Title: Immunoglobulin heavy variable 3-72 (IGHV3-72), Homo sapiens [A0A0B4J1Y9]

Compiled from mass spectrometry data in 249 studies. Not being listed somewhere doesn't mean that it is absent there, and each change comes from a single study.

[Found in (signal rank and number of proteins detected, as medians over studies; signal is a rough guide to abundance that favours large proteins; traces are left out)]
• bronchoalveolar lavage fluid | no. 78 of 1400 (4 studies, 51 to 750)
• abdominal aorta | no. 64 of 600 (1 study)
• thoracic aorta | no. 250 of 6800 (1 study)
• nasal secretions | no. 110 of 1400 (1 study)
• tear fluid | no. 160 of 2400 (7 studies, 41 to 1300)
• thrombus | no. 170 of 2300 (1 study)
• blood | no. 110 of 760 (2 studies, 98 to 120)
• bronchoalveolar lavage fluid (Homo sapiens with Severe acute respiratory syndrome coronavirus 2) | no. 110 of 720 (1 study)
• articular cartilage | no. 250 of 3800 (2 studies, 160 to 340)
• blood plasma (Homo sapiens with Severe acute respiratory syndrome coronavirus 2) | no. 72 of 290 (1 study)
• vitreous humor | no. 110 of 600 (2 studies, 84 to 130)
• dermal interstitial fluid | no. 100 of 480 (1 study)
• drain fluid | no. 200 of 1500 (1 study)
• urine | no. 200 of 1300 (8 studies, middle half 140 to 400)
• sputum | no. 250 of 1800 (3 studies, 150 to 310)
• saliva (microbial community with Homo sapiens) | no. 200 of 1100 (1 study)
• blood plasma | no. 120 of 360 (55 studies, middle half 70 to 170)
• saliva | no. 170 of 740 (9 studies, middle half 150 to 220)
• follicular fluid | no. 160 of 590 (2 studies, 96 to 220)
• blood serum | no. 130 of 360 (25 studies, middle half 59 to 160)
• cerebrospinal fluid | no. 210 of 870 (15 studies, middle half 85 to 320)
• aortic valve | no. 450 of 3800 (1 study)
• amniotic fluid | no. 310 of 1700 (2 studies, 260 to 360)
• aqueous humor | no. 200 of 740 (6 studies, 74 to 640)
• wound fluid | no. 220 of 750 (1 study)
• feces (microbial community with Homo sapiens) | no. 110 of 170 (1 study)
• mitral valve | no. 460 of 3000 (1 study)
• surgical drain fluid | no. 380 of 1700 (1 study)
• feces | no. 240 of 610 (1 study)
• femoral artery | no. 640 of 3600 (1 study)
• carotid atherosclerotic plaque | no. 710 of 4400 (1 study)
• anterior lens capsule | no. 800 of 5500 (1 study)
• ovary | no. 520 of 2300 (1 study)
• tear fluid and conjunctival cells | no. 390 of 1100 (1 study)
• synovial fluid | no. 210 of 310 (1 study)
• oral squamous cell carcinoma | no. 830 of 4600 (1 study)
• rectal cancer | no. 880 of 4000 (1 study)
• skull | no. 830 of 3300 (1 study)
• uterine fluid | no. 730 of 2400 (1 study)
• bile | no. 700 of 2000 (2 studies, 420 to 970)
• sural nerve | no. 490 of 920 (1 study)
• tonsil | no. 1200 of 5000 (1 study)
• heart | no. 1100 of 4300 (2 studies, 1100 to 1200)
• lung tumor | no. 1200 of 5100 (4 studies, 610 to 4100)
• lymph node perfusate | no. 690 of 1500 (1 study)
• skin | no. 1100 of 3400 (5 studies, 750 to 3300)
• interventricular septum | no. 1500 of 5400 (1 study)
• placenta | no. 1000 of 2500 (1 study)
• breast | no. 1300 of 4200 (2 studies, 710 to 2000)
• left ventricle myocardium | no. 1100 of 2800 (1 study)
• tumor interstitial fluid | no. 990 of 2200 (1 study)
• skeletal muscle | no. 1200 of 3200 (3 studies, 1000 to 1400)
• ovarian tumor | no. 1800 of 7300 (3 studies, 790 to 2700)
• sonicate fluid | no. 930 of 1900 (2 studies, 300 to 1600)
• intervertebral disc | no. 820 of 1400 (1 study)
• melanoma | no. 1700 of 6100 (2 studies, 630 to 2800)
• myocardium | no. 1800 of 6000 (1 study)
• fibroblastic foci | no. 1200 of 2700 (1 study)
• liver | no. 1800 of 5400 (6 studies, 1000 to 5500)
• colon mucosa | no. 1600 of 4200 (1 study)
• ovarian carcinoma | no. 1800 of 4400 (1 study)
• lymph node | no. 1300 of 2000 (1 study)
• prostate | no. 1500 of 2500 (1 study)
• heart left ventricle | no. 2400 of 5500 (3 studies, 1100 to 5600)
• breast tumor | no. 2700 of 6700 (1 study)
• lung | no. 3100 of 8800 (3 studies, 1100 to 6000)
• white matter | no. 2000 of 3600 (1 study)
• cerebellum | no. 2100 of 3700 (1 study)
• colorectal tumor | no. 2900 of 7000 (2 studies, 2400 to 3400)
• colon | no. 2600 of 4800 (3 studies, 310 to 3300)
• subcutaneous adipose tissue | no. 2600 of 4800 (2 studies, 2400 to 2800)
• jejunal mucosa | no. 3100 of 6400 (1 study)
• honeycomb cyst airway | no. 2400 of 3500 (1 study)
• pancreatic tumor | no. 3700 of 8200 (2 studies, 3600 to 3800)
• nasal mucosa | no. 2600 of 4000 (1 study)
• right atrium | no. 3400 of 5200 (1 study)
• brain | no. 3400 of 5100 (1 study)
• prefrontal cortex | no. 4500 of 8500 (1 study)
• liver metastasis | no. 4500 of 7000 (1 study)
• head and neck squamous cell carcinoma tumor | no. 6000 of 9200 (1 study)

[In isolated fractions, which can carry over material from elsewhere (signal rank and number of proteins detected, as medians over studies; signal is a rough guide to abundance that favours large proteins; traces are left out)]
• blood plasma, extracellular vesicles | no. 62 of 740 (9 studies, middle half 36 to 85)
• blood serum, extracellular vesicles (Homo sapiens with Mycobacterium tuberculosis) | no. 49 of 390 (1 study)
• blood serum, extracellular vesicles | no. 97 of 580 (2 studies, 50 to 140)
• blood plasma, depleted of abundant proteins | no. 140 of 660 (6 studies, 42 to 200)
• saliva, extracellular vesicles | no. 160 of 900 (2 studies, 150 to 180)
• amniotic fluid, extracellular vesicles | no. 520 of 4100 (2 studies, 290 to 760)
• urine, extracellular vesicles | no. 470 of 2700 (3 studies, 64 to 660)
• cerebrospinal fluid, bead-enriched fraction | no. 400 of 1500 (1 study)
• ascites, extracellular vesicles | no. 410 of 1500 (1 study)
• aorta, heparin cation exchange peak | no. 550 of 1900 (1 study)

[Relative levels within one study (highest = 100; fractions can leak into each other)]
• fractions of blood plasma: whole 100, extracellular vesicles 58, depleted of abundant proteins 2

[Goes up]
• severe calcific aortic stenosis vs non-stenotic controls, in aortic valve tissue from human patients: 2.2× (n=9)
• rare dermatological genetic disease patients vs control patients, in blood plasma from adult human patients with a rare dermatological genetic disease vs blood plasma from adult human control patients: 1.9× (n=5)
• severe vs mild COVID-19, in extracellular vesicles isolated from human blood plasma: 2.3× (n=8)
• 12 months of age vs 3 months of age, in serum from infants in a mother-infant cohort: 1.6× (n=22)
• inflamed Crohn's disease vs non-IBD control, in colon mucosa from surgical resections of humans: 3.1× (n=8)
• primary ciliary dyskinesia vs cystic fibrosis before therapy, in sputum of adults and adolescents: 1.7× (n=29)
• CKD stage 3 vs healthy controls, in urine of adult people: 4.3× (n=6)
• CKD stage 5 vs healthy controls, in urine of adult people: 4.2× (n=6)
• reconditioning with whole blood vs decellularized, in tissue-engineered human veins: 5× (n=15)

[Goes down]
• adrenocortical tumour vs normal adrenal tissue, in adrenal gland tissue from children: 2.3× (n=32)
• 7 days storage vs immediate processing, citrate tube, in large extracellular vesicles isolated from blood plasma of healthy adults: 63× (n=3)
• postoperative leakage vs no leakage, day 3 after surgery, in postoperative abdominal drain fluid from patients after pancreatic surgery: 2.1× (n=14)

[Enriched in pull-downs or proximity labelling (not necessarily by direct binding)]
• streptolysin O pull-down vs GFP alone, plasma diluted to 50%, in Strep-Tactin pull-downs from pooled human blood plasma: quantified only in SLO 50% (n=3, technical repeats)
• C5a peptidase pull-down vs GFP alone, plasma diluted to 50%, in Strep-Tactin pull-downs from pooled human blood plasma: quantified only in C5AP 50% (n=3, technical repeats)

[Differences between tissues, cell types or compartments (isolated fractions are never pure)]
• EV-rich SEC fraction vs bulk protein SEC fraction, in Homo sapiens ascites: 4.3× lower (n=12)
• extracellular vesicles vs neat plasma, in Homo sapiens blood plasma: 3.1× higher (n=2, technical repeats)
• fibroblastic foci vs IPF alveoli, in laser-capture microdissected formalin-fixed lung tissue from humans: 2.2× higher (n=12)
• red blood cells vs dermal interstitial fluid, in Homo sapiens: 16× lower (n=5)
• subacromial bursa vs supraspinatus tendon, in Homo sapiens: 1.7× lower (n=7)